== Metabolites in serum of vehicle-treated mice measured by negative-mode LC-MS ==

Serum was collected from mice given vehicle by oral gavage. They served as controls in a study of pharmacologic prolyl-hydroxylase (PHD) inhibition. After clotting, small molecules were extracted from the serum and measured by liquid chromatography–mass spectrometry with negative ionisation.

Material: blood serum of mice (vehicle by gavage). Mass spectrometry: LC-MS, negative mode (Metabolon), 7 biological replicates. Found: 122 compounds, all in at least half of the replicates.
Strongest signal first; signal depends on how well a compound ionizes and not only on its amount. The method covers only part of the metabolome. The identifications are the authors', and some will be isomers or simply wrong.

Palmitic acid; Linoleic acid; Stearic acid; Azelaic acid; Palmitoleic acid; FA 12:0; DHA; Myristic acid.
FA 18:3; Arachidonic acid; 12-HETE; FA 22:5; EPA; FA 20:1; FA 22:4; LPE 20:4 (tentative).
12-HEPE; Nonanoic acid; Equol sulfate; FA 20:3; Undecanedioic acid; FA 10:0; LPE 18:2 (tentative); Indoxyl sulfate.
LPI 20:4 (tentative); FA 17:0; FA 20:2; Uric acid; Sebacic acid; FA 8:0; FA 17:1; LPE 16:0.
LPE 18:0; Taurocholic acid; Phenol sulfate; Tauromuricholic acid; 15-Methylpalmitic acid or 2-Methylpalmitic acid; Suberic acid; 13-HODE or 9-HODE; 3-Methyl-2-oxopentanoic acid.
Catechol sulfate; Nonadecanoic acid; Hippuric acid; Stearidonic acid; FA 14:1; Cholic acid; Pyroglutamic acid; Pantothenic acid.
LPE 18:1; Hexanoylglycine; 4-Methyl-2-oxopentanoic acid; Histidine; FA 19:1; Phenylacetylglycine; Mead acid; 3-(4-Hydroxyphenyl)lactic acid.
Undecanoic acid; LPI 18:2 (tentative); beta-Muricholic acid; Dodecanedioic acid; N-Acetyltryptophan; 3-Methyl-2-oxobutanoic acid; N-Acetylphenylalanine; N-Acetylleucine.
LPE P-16:0 (tentative); 7alpha-Hydroxy-3-oxo-4-cholestenoic acid; Cinnamoylglycine; Thymidine; 2-Hydroxypalmitic acid; Taurodeoxycholic acid; LPE 16:0 (tentative); LPI 18:0.
p-Cresol sulfate; Pseudouridine; Uridine; FA 6:0; N-Acetylmethionine; LPI 16:0 (tentative): found in 6 of 7; FA 7:0; 17-Methylstearic acid.
Deoxycholic acid; 2-Hydroxystearic acid; Tetradecanedioic acid; 4-Hydroxyphenylpyruvic acid; 12,13-Dihydroxy-9-octadecenoic acid; N-Acetylglutamine; 8-Hydroxyoctanoic acid; Phenylpropionylglycine.
LPE 18:1 (tentative); Hexadecanedioic acid; 4-Pyridoxic acid; 3-Phenylpropanoic acid; FA 22:2; N-Acetylisoleucine: found in 6 of 7; Taurochenodeoxycholic acid; N-Formylmethionine.
2-Hydroxy-3-methylvaleric acid; Tauroursodeoxycholic acid; Daidzein: found in 5 of 7; Octadecanedioic acid; N-Acetyltyrosine; N-Acetylthreonine; 4-Vinylphenol sulfate; Anserine.
Kynurenic acid; 3-Hydroxyisovaleric acid; 2-Hydroxyisocaproic acid; FA 11:1; 2'-Deoxyuridine; Valeric acid; 3-Hydroxydecanoic acid; Indolepropionic acid.
cis-Urocanic acid; N-Acetylalanine; Isovaleric acid; Phenyllactic acid: found in 6 of 7; FAD; 3-Methylhistidine: found in 6 of 7; Estradiol 3-sulfate: found in 5 of 7; alpha-Muricholic acid: found in 4 of 7.
Bilirubin (tentative): found in 5 of 7; Inosine: found in 4 of 7.

Free fatty acids lead the list, chiefly palmitic, linoleic and stearic acid. 12-HETE and 12-HEPE are products of platelet 12-lipoxygenase and are largely formed while blood clots, so they are typical of serum rather than circulating plasma. Taurine-conjugated bile acids, including tauromuricholic acid, reflect the mouse pattern of bile acid conjugation.